## Pseudomonas putida proA Gamma-glutamyl phosphate reductase [Q88DL4]

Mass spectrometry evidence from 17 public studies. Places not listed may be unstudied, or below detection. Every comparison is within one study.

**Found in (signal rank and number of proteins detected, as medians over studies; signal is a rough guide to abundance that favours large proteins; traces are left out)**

* cultured cells [no. 450 of 2000 (16 studies, middle half 380 to 620)]

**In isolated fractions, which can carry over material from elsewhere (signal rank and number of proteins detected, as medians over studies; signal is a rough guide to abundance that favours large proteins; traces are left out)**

* cultured cells, membranes [no. 480 of 2400 (1 study)]

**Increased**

* membrane-enriched fraction of cultured Pseudomonas putida BIRD-1 ΔaepXVW mutant cells | 2-aminoethylphosphonate as sole phosphorus source vs low phosphate | 3.3-fold (n=3)

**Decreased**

* Pseudomonas putida KT2440 cultures | CRISPRi of PP_0226, PP_0597, PP_4678 vs control strain | 7-fold (n=3)